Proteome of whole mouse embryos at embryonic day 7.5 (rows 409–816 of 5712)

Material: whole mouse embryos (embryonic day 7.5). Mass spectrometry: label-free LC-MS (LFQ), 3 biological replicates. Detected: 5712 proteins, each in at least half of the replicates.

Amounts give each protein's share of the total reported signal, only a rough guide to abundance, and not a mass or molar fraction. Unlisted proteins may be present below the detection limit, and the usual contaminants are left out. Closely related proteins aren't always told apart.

Rank,Symbol,Protein name,Abundance (%)
409,Srsf2,Serine/arginine-rich splicing factor 2,0.047
410,Pfas,Phosphoribosylformylglycinamidine synthase,0.047
411,Eif3i,Eukaryotic translation initiation factor 3 subunit I,0.047
412,Psmc4,26S proteasome regulatory subunit 6B,0.047
413,Glud1,"Glutamate dehydrogenase 1, mitochondrial",0.047
414,Fth1,Ferritin heavy chain,0.047
415,Stmn1,Stathmin,0.047
416,Vcl,Vinculin,0.047
417,Etf1,Eukaryotic peptide chain release factor subunit 1,0.046
418,Srm,Spermidine synthase,0.046
419,Huwe1,E3 ubiquitin-protein ligase HUWE1,0.046
420,Vps35,Vacuolar protein sorting-associated protein 35,0.046
421,Ipo7,Importin-7,0.046
422,Strap,Serine-threonine kinase receptor-associated protein,0.046
423,Psma1,Proteasome subunit alpha type-1,0.045
424,Gnb1,Guanine nucleotide-binding protein G(I)/G(S)/G(T) subunit beta-1,0.045
425,Got1,"Aspartate aminotransferase, cytoplasmic",0.045
426,Actn1,Alpha-actinin-1,0.045
427,Tpp2,Tripeptidyl-peptidase 2,0.045
428,Tars1,"Threonine--tRNA ligase 1, cytoplasmic",0.045
429,Ganab,Neutral alpha-glucosidase AB,0.045
430,Sf3b2,Splicing factor 3B subunit 2,0.045
431,Srsf3,Serine/arginine-rich splicing factor 3,0.045
432,Cpq,Carboxypeptidase Q,0.045
433,Rtcb,RNA-splicing ligase RtcB homolog,0.045
434,Raly,RNA-binding protein Raly,0.045
435,Adh5,Alcohol dehydrogenase class-3,0.045
436,Fbl,rRNA 2'-O-methyltransferase fibrillarin,0.045
437,Rpl29,Large ribosomal subunit protein eL29,0.044
438,Lamb1,Laminin subunit beta-1,0.044
439,Smc2,Structural maintenance of chromosomes protein 2,0.044
440,Qars1,Glutamine--tRNA ligase,0.044
441,Cndp2,Cytosolic non-specific dipeptidase,0.044
442,Ckap5,Cytoskeleton-associated protein 5,0.044
443,Ipo4,Importin-4,0.044
444,Nsun2,RNA cytosine C(5)-methyltransferase NSUN2,0.044
445,Uhrf1,E3 ubiquitin-protein ligase UHRF1,0.044
446,Rpl22l1,Ribosomal protein eL22-like 1,0.043
447,Rps15,Small ribosomal subunit protein uS19,0.043
448,Ube2i,SUMO-conjugating enzyme UBC9,0.043
449,Slc2a1,"Solute carrier family 2, facilitated glucose transporter member 1",0.043
450,Sall4,Sal-like protein 4,0.043
451,Sae1,SUMO-activating enzyme subunit 1,0.043
452,Abcf2,ATP-binding cassette sub-family F member 2,0.042
453,Xpo5,Exportin-5,0.042
454,Srsf7,Serine/arginine-rich splicing factor 7,0.042
455,Dnaja1,DnaJ homolog subfamily A member 1,0.042
456,Rab11b/Rab11a,Ras-related protein Rab-11B,0.042
457,Psmd3,26S proteasome non-ATPase regulatory subunit 3,0.042
458,Gsn,Gelsolin,0.042
459,Ipo9,Importin-9,0.042
460,Nup93,Nuclear pore complex protein Nup93,0.042
461,Snrpd3,Small nuclear ribonucleoprotein Sm D3,0.042
462,Mdn1,Midasin,0.042
463,Pls3,Plastin-3,0.042
464,Prep,Prolyl endopeptidase,0.042
465,Psip1,PC4 and SFRS1-interacting protein,0.042
466,Atxn10,Ataxin-10,0.041
467,Fau,Ubiquitin-like FUBI-ribosomal protein eS30 fusion protein,0.041
468,Rbbp4,Histone-binding protein RBBP4,0.041
469,Eif3d,Eukaryotic translation initiation factor 3 subunit D,0.041
470,Rab7a,Ras-related protein Rab-7a,0.041
471,Copb2,Coatomer subunit beta',0.041
472,Ilf2,Interleukin enhancer-binding factor 2,0.041
473,Rsl1d1,Ribosomal L1 domain-containing protein 1,0.041
474,Rrp12,RRP12-like protein,0.041
475,Sdha,"Succinate dehydrogenase [ubiquinone] flavoprotein subunit, mitochondrial",0.041
476,Nufip2,FMR1-interacting protein NUFIP2,0.041
477,Trap1,"Heat shock protein 75 kDa, mitochondrial",0.041
478,Txnrd1,"Thioredoxin reductase 1, cytoplasmic",0.041
479,Api5,Apoptosis inhibitor 5,0.041
480,Psmd12,26S proteasome non-ATPase regulatory subunit 12,0.041
481,Psmc5,26S proteasome regulatory subunit 8,0.041
482,Immt,MICOS complex subunit Mic60,0.04
483,Cdk1,Cyclin-dependent kinase 1,0.04
484,Psma5,Proteasome subunit alpha type-5,0.04
485,Mars1,"Methionine--tRNA ligase, cytoplasmic",0.04
486,Mdh1,"Malate dehydrogenase, cytoplasmic",0.04
487,Eif2s2,Eukaryotic translation initiation factor 2 subunit 2,0.04
488,Csde1,Cold shock domain-containing protein E1,0.04
489,Galk1,Galactokinase,0.039
490,Psmb1,Proteasome subunit beta type-1,0.039
491,Upf1,Regulator of nonsense transcripts 1,0.039
492,Erh,Enhancer of rudimentary homolog,0.039
493,Lama1,Laminin subunit alpha-1,0.039
494,Uba2,SUMO-activating enzyme subunit 2,0.039
495,Rbm14,RNA-binding protein 14,0.039
496,Fxr1,RNA-binding protein FXR1,0.039
497,Adss2,Adenylosuccinate synthetase isozyme 2,0.039
498,Eif4b,Eukaryotic translation initiation factor 4B,0.039
499,Nploc4,Nuclear protein localization protein 4 homolog,0.039
500,Psmb5,Proteasome subunit beta type-5,0.039
501,Sars1,"Serine--tRNA ligase, cytoplasmic",0.038
502,Sf3a3,Splicing factor 3A subunit 3,0.038
503,Mthfd1l,"Monofunctional C1-tetrahydrofolate synthase, mitochondrial",0.038
504,Lig1,DNA ligase,0.038
505,Pold1,DNA polymerase delta catalytic subunit,0.038
506,Gm20425,,0.038
507,Smc3,Structural maintenance of chromosomes protein 3,0.037
508,Ahsa1,Activator of 90 kDa heat shock protein ATPase homolog 1,0.037
509,Nat10,RNA cytidine acetyltransferase,0.037
510,Uqcrc1,"Cytochrome b-c1 complex subunit 1, mitochondrial",0.037
511,Cbx3,Chromobox protein homolog 3,0.037
512,Smc1a,Structural maintenance of chromosomes protein 1A,0.037
513,Ldhb,L-lactate dehydrogenase B chain,0.037
514,Rbm39,RNA-binding protein 39,0.037
515,Rpn2,Dolichyl-diphosphooligosaccharide--protein glycosyltransferase subunit 2,0.037
516,Lamc1,Laminin subunit gamma-1,0.037
517,Heatr1,HEAT repeat-containing protein 1,0.036
518,Apoe,Apolipoprotein E,0.036
519,Hcfc1,Host cell factor 1,0.036
520,Pdcd11,Protein RRP5 homolog,0.036
521,Fabp5,Fatty acid-binding protein 5,0.036
522,Tagln2,Transgelin-2,0.036
523,Actb,"Actin, cytoplasmic 1",0.036
524,Puf60,Poly(U)-binding-splicing factor PUF60,0.036
525,Smc4,Structural maintenance of chromosomes protein 4,0.035
526,Arcn1,Coatomer subunit delta,0.035
527,Mttp,Microsomal triglyceride transfer protein large subunit,0.035
528,Eif3k,Eukaryotic translation initiation factor 3 subunit K,0.035
529,Slc25a4,ADP/ATP translocase 1,0.035
530,Dpp3,Dipeptidyl peptidase 3,0.035
531,Slc16a1,Monocarboxylate transporter 1,0.035
532,Dstn,Destrin,0.035
533,Nars1,"Asparagine--tRNA ligase, cytoplasmic",0.035
534,Eif2a,Eukaryotic translation initiation factor 2A,0.035
535,Eif3h,Eukaryotic translation initiation factor 3 subunit H,0.035
536,Hnrnpa0,Heterogeneous nuclear ribonucleoprotein A0,0.034
537,Plin3,Perilipin-3,0.034
538,Prmt5,Protein arginine N-methyltransferase 5,0.034
539,Nop2,Nucleolar protein 1,0.034
540,Atp6v1a,V-type proton ATPase catalytic subunit A,0.034
541,Copg1,Coatomer subunit gamma-1,0.034
542,Npepps,Puromycin-sensitive aminopeptidase,0.034
543,Gspt1,Eukaryotic peptide chain release factor GTP-binding subunit ERF3A,0.034
544,Cops4,COP9 signalosome complex subunit 4,0.034
545,Shmt1,"Serine hydroxymethyltransferase, cytosolic",0.034
546,Dab2,Disabled homolog 2,0.034
547,Capzb,F-actin-capping protein subunit beta,0.034
548,Rad23b,UV excision repair protein RAD23 homolog B,0.034
549,Psap,Prosaposin,0.033
550,Cnot1,CCR4-NOT transcription complex subunit 1,0.033
551,Fkbp3,Peptidyl-prolyl cis-trans isomerase FKBP3,0.033
552,Bzw2,eIF5-mimic protein 1,0.033
553,Gtpbp4,GTP-binding protein 4,0.033
554,Smarca4,SWI/SNF-related matrix-associated actin-dependent regulator of chromatin subfamily A member 4,0.033
555,Ptk7,Inactive tyrosine-protein kinase 7,0.033
556,G3bp2,Ras GTPase-activating protein-binding protein 2,0.033
557,Gnai2,Guanine nucleotide-binding protein G(i) subunit alpha-2,0.033
558,Gemin5,Gem-associated protein 5,0.033
559,Ctps1,CTP synthase 1,0.033
560,Psmb2,Proteasome subunit beta type-2,0.033
561,Drg1,Developmentally-regulated GTP-binding protein 1,0.032
562,Ca4,Carbonic anhydrase 4,0.032
563,Eif4g2,Eukaryotic translation initiation factor 4 gamma 2,0.032
564,Gpld1,Phosphatidylinositol-glycan-specific phospholipase D,0.032
565,Nup98,Nuclear pore complex protein Nup98-Nup96,0.032
566,Tmpo,"Lamina-associated polypeptide 2, isoforms alpha/zeta",0.032
567,Ehd1,EH domain-containing protein 1,0.032
568,Myl12b,Myosin regulatory light chain 12B,0.032
569,Rac1/Rac2,Ras-related C3 botulinum toxin substrate 1,0.032
570,Ube2k,Ubiquitin-conjugating enzyme E2 K,0.032
571,Atp5pd,"ATP synthase peripheral stalk subunit d, mitochondrial",0.031
572,Mapk1,Mitogen-activated protein kinase 1,0.031
573,Txnl1,Thioredoxin-like protein 1,0.031
574,U2af2,Splicing factor U2AF 65 kDa subunit,0.031
575,Fh,"Fumarate hydratase, mitochondrial",0.031
576,Ap2a1,AP-2 complex subunit alpha-1,0.031
577,Mtco2,Cytochrome c oxidase subunit 2,0.031
578,Actr3,Actin-related protein 3,0.031
579,Blmh,Bleomycin hydrolase,0.031
580,Ppat,Amidophosphoribosyltransferase,0.031
581,Srrt,Serrate RNA effector molecule homolog,0.031
582,Npm3,Nucleoplasmin-3,0.031
583,Farsb,Phenylalanine--tRNA ligase beta subunit,0.031
584,Elp1,Elongator complex protein 1,0.031
585,Gm2a,Ganglioside GM2 activator,0.031
586,Actl6a,Actin-like protein 6A,0.031
587,Cnn3,Calponin-3,0.03
588,Ca2,Carbonic anhydrase 2,0.03
589,Eif4h,Eukaryotic translation initiation factor 4H,0.03
590,Kif5b,Kinesin-1 heavy chain,0.03
591,Ola1,Obg-like ATPase 1,0.03
592,Cdc42,Cell division control protein 42 homolog,0.03
593,Isyna1,Inositol-3-phosphate synthase 1,0.03
594,Psmb3,Proteasome subunit beta type-3,0.03
595,Dnaja2,DnaJ homolog subfamily A member 2,0.03
596,Dek,Protein DEK,0.03
597,Alyref,THO complex subunit 4,0.03
598,Eif3m,Eukaryotic translation initiation factor 3 subunit M,0.03
599,Pes1,Pescadillo homolog,0.03
600,Sarnp,SAP domain-containing ribonucleoprotein,0.03
601,Skp1,S-phase kinase-associated protein 1,0.03
602,Snu13,NHP2-like protein 1,0.03
603,L1td1,LINE-1 type transposase domain-containing protein 1,0.029
604,Pdcd6ip,Programmed cell death 6-interacting protein,0.029
605,Dnajc7,DnaJ homolog subfamily C member 7,0.029
606,Txn,Thioredoxin,0.029
607,Pabpn1,Polyadenylate-binding protein 2,0.029
608,Tomm70,Mitochondrial import receptor subunit TOM70,0.029
609,Nsfl1c,NSFL1 cofactor p47,0.029
610,Ftl1,Ferritin light chain 1,0.029
611,Pgm1,Phosphoglucomutase-1,0.029
612,Rrm2,Ribonucleoside-diphosphate reductase subunit M2,0.029
613,Atp5f1c,"ATP synthase F(1) complex subunit gamma, mitochondrial",0.029
614,Mtrex,Exosome RNA helicase MTR4,0.029
615,Eif3g,Eukaryotic translation initiation factor 3 subunit G,0.029
616,Ogt,UDP-N-acetylglucosamine--peptide N-acetylglucosaminyltransferase 110 kDa subunit,0.029
617,Glrx3,Glutaredoxin-3,0.029
618,Ube2d3,Ubiquitin-conjugating enzyme E2 D3,0.029
619,U2af1,Splicing factor U2AF 35 kDa subunit,0.029
620,Ddost,Dolichyl-diphosphooligosaccharide--protein glycosyltransferase 48 kDa subunit,0.029
621,Ktn1,Kinectin 1,0.029
622,Hdgf,Hepatoma-derived growth factor,0.029
623,Bub3,Mitotic checkpoint protein BUB3,0.029
624,Eif5b,Eukaryotic translation initiation factor 5B,0.029
625,Mapre1,Microtubule-associated protein RP/EB family member 1,0.029
626,Ddx46,Probable ATP-dependent RNA helicase DDX46,0.029
627,Dkc1,H/ACA ribonucleoprotein complex subunit DKC1,0.028
628,Ubr4,E3 ubiquitin-protein ligase UBR4,0.028
629,Idh2,"Isocitrate dehydrogenase [NADP], mitochondrial",0.028
630,Snrnp70,U1 small nuclear ribonucleoprotein 70 kDa,0.028
631,U2surp,U2 snRNP-associated SURP motif-containing protein,0.028
632,Hars1,"Histidine--tRNA ligase, cytoplasmic",0.028
633,Pitrm1,"Presequence protease, mitochondrial",0.028
634,Tcea1,Transcription elongation factor A protein 1,0.028
635,Slc3a2,Amino acid transporter heavy chain SLC3A2,0.028
636,Ncapd2,Condensin complex subunit 1,0.027
637,Ak2,"Adenylate kinase 2, mitochondrial",0.027
638,Vapa,Vesicle-associated membrane protein-associated protein A,0.027
639,Sugt1,Protein SGT1 homolog,0.027
640,Yars,Tyrosine--tRNA ligase,0.027
641,Prrc2c,Protein PRRC2C,0.027
642,Ndufs1,"NADH-ubiquinone oxidoreductase 75 kDa subunit, mitochondrial",0.027
643,Ap2a2,AP-2 complex subunit alpha-2,0.027
644,Aldh18a1,Delta-1-pyrroline-5-carboxylate synthase,0.027
645,Ddx18,ATP-dependent RNA helicase DDX18,0.027
646,Gldc,"Glycine dehydrogenase (decarboxylating), mitochondrial",0.027
647,Serpina1a/Serpina1c,Alpha-1-antitrypsin 1-1,0.027
648,Psma2,Proteasome subunit alpha type-2,0.027
649,Eif3j1,Eukaryotic translation initiation factor 3 subunit J-A,0.027
650,Cox4i1,"Cytochrome c oxidase subunit 4 isoform 1, mitochondrial",0.027
651,Idh3a,"Isocitrate dehydrogenase [NAD] subunit alpha, mitochondrial",0.027
652,Igf2r,Cation-independent mannose-6-phosphate receptor,0.027
653,Snrpa1,U2 small nuclear ribonucleoprotein A',0.027
654,Acaca,Acetyl-CoA carboxylase 1,0.027
655,Sod1,Superoxide dismutase [Cu-Zn],0.027
656,Prkcsh,Glucosidase 2 subunit beta,0.027
657,Hells,Lymphocyte-specific helicase,0.026
658,Ube2l3,Ubiquitin-conjugating enzyme E2 L3,0.026
659,Hmgb3,High mobility group protein B3,0.026
660,Aprt,Adenine phosphoribosyltransferase,0.026
661,Sec61a1,Protein transport protein Sec61 subunit alpha isoform 1,0.026
662,Banf1,Barrier-to-autointegration factor,0.026
663,Nup155,Nuclear pore complex protein Nup155,0.026
664,Mtap,S-methyl-5'-thioadenosine phosphorylase,0.026
665,Ppp2cb,Serine/threonine-protein phosphatase 2A catalytic subunit beta isoform,0.026
666,Tpm4,Tropomyosin alpha-4 chain,0.026
667,Vdac3,Non-selective voltage-gated ion channel VDAC3,0.026
668,Polr2a,DNA-directed RNA polymerase II subunit RPB1,0.026
669,Etfa,"Electron transfer flavoprotein subunit alpha, mitochondrial",0.026
670,Dnm1l,Dynamin-1-like protein,0.026
671,Rps24,Small ribosomal subunit protein eS24,0.026
672,Snw1,SNW domain-containing protein 1,0.026
673,Lgals2,Galectin-2,0.026
674,Ppp2r1b,Serine/threonine-protein phosphatase 2A 65 kDa regulatory subunit A beta isoform,0.026
675,Gnl3,Guanine nucleotide-binding protein-like 3,0.025
676,Apoa1,Apolipoprotein A-I,0.025
677,Hspg2,Basement membrane-specific heparan sulfate proteoglycan core protein,0.025
678,Nolc1,Nucleolar and coiled-body phosphoprotein 1,0.025
679,Psmd4,26S proteasome non-ATPase regulatory subunit 4,0.025
680,Cdc5l,Cell division cycle 5-like protein,0.025
681,Ckap4,Cytoskeleton-associated protein 4,0.025
682,Larp1,La-related protein 1,0.025
683,Lrp2,Low-density lipoprotein receptor-related protein 2,0.025
684,Hadha,"Trifunctional enzyme subunit alpha, mitochondrial",0.025
685,Clic4,Chloride intracellular channel protein 4,0.025
686,Mta1,Mta1 protein,0.025
687,Bsg,Basigin,0.025
688,Aimp1,Aminoacyl tRNA synthase complex-interacting multifunctional protein 1,0.025
689,Ctbp2,C-terminal-binding protein 2,0.025
690,Adk,Adenosine kinase,0.025
691,Septin11,Septin-11,0.025
692,Tra2b,Transformer-2 protein homolog beta,0.025
693,Smchd1,Structural maintenance of chromosomes flexible hinge domain-containing protein 1,0.025
694,Ubap2l,Ubiquitin-associated protein 2-like,0.025
695,Thrap3,Thyroid hormone receptor-associated protein 3,0.025
696,Dbi,Acyl-CoA-binding protein,0.024
697,Edc4,Enhancer of mRNA-decapping protein 4,0.024
698,Glg1,Golgi apparatus protein 1,0.024
699,Psmb4,Proteasome subunit beta type-4,0.024
700,Rcc1,Regulator of chromosome condensation,0.024
701,Psmb6,Proteasome subunit beta type-6,0.024
702,Sf1,Splicing factor 1,0.024
703,Sec31a,Protein transport protein Sec31A,0.024
704,Aimp2,Aminoacyl tRNA synthase complex-interacting multifunctional protein 2,0.024
705,Apex1,DNA repair nuclease/redox regulator APEX1,0.024
706,Utp20,Small subunit processome component 20 homolog,0.024
707,Csnk2b,Casein kinase II subunit beta,0.024
708,Eif1ax,"Eukaryotic translation initiation factor 1A, X-chromosomal",0.024
709,Farsa,Phenylalanine--tRNA ligase alpha subunit,0.024
710,Map4,Microtubule-associated protein 4,0.024
711,Cops3,COP9 signalosome complex subunit 3,0.024
712,Coro1c,Coronin-1C,0.024
713,Nutf2,Nuclear transport factor 2,0.024
714,Ubqln2,Ubiquilin-2,0.024
715,Wars1,"Tryptophan--tRNA ligase, cytoplasmic",0.024
716,Hmgcs1,"Hydroxymethylglutaryl-CoA synthase, cytoplasmic",0.024
717,Pdha1,"Pyruvate dehydrogenase E1 component subunit alpha, somatic form, mitochondrial",0.024
718,Psmd6,26S proteasome non-ATPase regulatory subunit 6,0.023
719,Cat,Catalase,0.023
720,Fubp3,Far upstream element (FUSE) binding protein 3,0.023
721,Arpc4,Actin-related protein 2/3 complex subunit 4,0.023
722,Glod4,Glyoxalase domain-containing protein 4,0.023
723,Atp5pb,"ATP synthase peripheral stalk subunit b, mitochondrial",0.023
724,Tcerg1,Transcription elongation regulator 1,0.023
725,Glul,Glutamine synthetase,0.023
726,Ubqln4,Ubiquilin-4,0.023
727,Ptbp2,Polypyrimidine tract-binding protein 2,0.023
728,Birc6,Dual E2 ubiquitin-conjugating enzyme/E3 ubiquitin-protein ligase BIRC6,0.023
729,Wdr36,WD repeat domain 36,0.023
730,Cand2,Cullin-associated NEDD8-dissociated protein 2,0.023
731,Cox5a,"Cytochrome c oxidase subunit 5A, mitochondrial",0.023
732,Ddx19a,ATP-dependent RNA helicase DDX19A,0.023
733,Ppp2r5d,Serine/threonine-protein phosphatase 2A 56 kDa regulatory subunit,0.023
734,Lbr,Delta(14)-sterol reductase LBR,0.023
735,Cbr1,Carbonyl reductase [NADPH] 1,0.023
736,Mrto4,mRNA turnover protein 4 homolog,0.023
737,Npl,N-acetylneuraminate lyase,0.023
738,Atp6v1b2,"V-type proton ATPase subunit B, brain isoform",0.023
739,Hnrnpll,Heterogeneous nuclear ribonucleoprotein L-like,0.023
740,Ppm1g,Protein phosphatase 1G,0.023
741,Cul4b,Cullin-4B,0.023
742,Nup133,Nuclear pore complex protein Nup133,0.023
743,Elob,Elongin-B,0.023
744,Khdrbs1,"KH domain-containing, RNA-binding, signal transduction-associated protein 1",0.023
745,Ahnak,AHNAK nucleoprotein,0.023
746,Septin7,Septin-7,0.023
747,Supt5h,Transcription elongation factor SPT5,0.022
748,Dhfr,Dihydrofolate reductase,0.022
749,Smu1,WD40 repeat-containing protein SMU1,0.022
750,Tfrc,Transferrin receptor protein 1,0.022
751,Clic1,Chloride intracellular channel protein 1,0.022
752,Hat1,Histone acetyltransferase type B catalytic subunit,0.022
753,Pafah1b1,Platelet-activating factor acetylhydrolase IB subunit beta,0.022
754,Sfn,14-3-3 protein sigma,0.022
755,Me2,"NAD-dependent malic enzyme, mitochondrial",0.022
756,Rif1,Telomere-associated protein RIF1,0.022
757,Fen1,Flap endonuclease 1,0.022
758,Usp9x,Ubiquitin carboxyl-terminal hydrolase 9X,0.022
759,Psme3,Proteasome activator complex subunit 3,0.022
760,Atp5mf,"ATP synthase F(0) complex subunit f, mitochondrial",0.022
761,Arpc2,Actin-related protein 2/3 complex subunit 2,0.022
762,Glo1,Lactoylglutathione lyase,0.022
763,Magoh,Protein mago nashi homolog,0.022
764,Tjp1,Tight junction protein 1,0.022
765,Macf1,"Microtubule-actin cross-linking factor 1, isoforms 1/2/3/4",0.022
766,Kif11,Kinesin-like protein KIF11,0.022
767,Cul1,Cullin-1,0.022
768,Fkbp1a,Peptidyl-prolyl cis-trans isomerase FKBP1A,0.022
769,Psmd5,26S proteasome non-ATPase regulatory subunit 5,0.021
770,Carm1,Histone-arginine methyltransferase CARM1,0.021
771,Hmga1,High mobility group protein HMG-I/HMG-Y,0.021
772,Plaa,Phospholipase A-2-activating protein,0.021
773,Wdr1,WD repeat-containing protein 1,0.021
774,Rpa1,Replication protein A 70 kDa DNA-binding subunit,0.021
775,Dis3,Exosome complex exonuclease RRP44,0.021
776,Uba6,Ubiquitin-like modifier-activating enzyme 6,0.021
777,Rab6a,Ras-related protein Rab-6A,0.021
778,Hsd17b10,3-hydroxyacyl-CoA dehydrogenase type-2,0.021
779,Actr2,Actin-related protein 2,0.021
780,Rtn4,Reticulon-4,0.021
781,Cbx5,Chromobox protein homolog 5,0.021
782,Metap2,Methionine aminopeptidase 2,0.021
783,Srp72,Signal recognition particle subunit SRP72,0.021
784,Dbn1,Drebrin,0.021
785,Aldh7a1,Alpha-aminoadipic semialdehyde dehydrogenase,0.021
786,Jpt2,Jupiter microtubule associated homolog 2,0.021
787,Tma7,Translation machinery-associated protein 7,0.021
788,Hint1,Adenosine 5'-monophosphoramidase HINT1,0.021
789,Arid1a,AT-rich interactive domain-containing protein 1A,0.021
790,Tbca,Tubulin-specific chaperone A,0.021
791,Psmb7,Proteasome subunit beta type-7,0.021
792,Spr,Sepiapterin reductase,0.021
793,Rnh1,Ribonuclease inhibitor,0.021
794,Psmd8,26S proteasome non-ATPase regulatory subunit 8,0.021
795,Slc25a13,"Electrogenic aspartate/glutamate antiporter SLC25A13, mitochondrial",0.021
796,Hnrnpul2,Heterogeneous nuclear ribonucleoprotein U-like protein 2,0.021
797,Ube2v2,Ubiquitin-conjugating enzyme E2 variant 2,0.021
798,Cttn,Src substrate cortactin,0.021
799,Lta4h,Leukotriene A-4 hydrolase,0.021
800,Adsl,Adenylosuccinate lyase,0.021
801,Ap1b1,AP-1 complex subunit beta-1,0.02
802,Asns,Asparagine synthetase [glutamine-hydrolyzing],0.02
803,Lonp1,"Lon protease homolog, mitochondrial",0.02
804,Usp5,Ubiquitin carboxyl-terminal hydrolase 5,0.02
805,Snrpf,Small nuclear ribonucleoprotein F,0.02
806,Hnrnpr,Heterogeneous nuclear ribonucleoprotein Q,0.02
807,Psmd14,26S proteasome non-ATPase regulatory subunit 14,0.02
808,Acin1,Apoptotic chromatin condensation inducer in the nucleus,0.02
809,Baz1b,Tyrosine-protein kinase BAZ1B,0.02
810,Uggt1,UDP-glucose:glycoprotein glucosyltransferase 1,0.02
811,Pfdn5,Prefoldin subunit 5,0.02
812,Srp54,Signal recognition particle subunit SRP54,0.02
813,Zc3h7b,Zinc finger CCCH type containing 7B,0.02
814,Ugdh,UDP-glucose 6-dehydrogenase,0.02
815,Abcf1,ATP-binding cassette sub-family F member 1,0.02
816,Esd,S-formylglutathione hydrolase,0.02